## Monooxygenase (MSMEG_5732) in Mycolicibacterium smegmatis

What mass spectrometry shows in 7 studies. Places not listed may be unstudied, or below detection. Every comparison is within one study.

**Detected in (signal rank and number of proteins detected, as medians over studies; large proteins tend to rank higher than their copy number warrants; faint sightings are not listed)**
cultured cells — rank 780 of 2800 (7 studies, 11 to 1200)

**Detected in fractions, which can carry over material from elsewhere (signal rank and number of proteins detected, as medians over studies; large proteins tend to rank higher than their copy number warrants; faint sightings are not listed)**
cultured cells, ribosomes — rank 41 of 3100 (1 study)

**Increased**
zinc-limited vs zinc-replete medium, in Mycolicibacterium smegmatis mc2155 wild-type cultures: 20x (n=3)

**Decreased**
ΔaltRP mutant vs wild type, both zinc-limited, in Mycolicibacterium smegmatis mc2155 altRP operon deletion mutant cultures vs Mycolicibacterium smegmatis mc2155 wild-type cultures: 2.3x (n=3)
ΔaltRP deletion vs ΔaltRP complemented with the altRP operon, zinc-limited, in cell lysates of Mycolicibacterium smegmatis mc2155 cultured in Sauton's medium without zinc supplementation: 2.2x (n=5)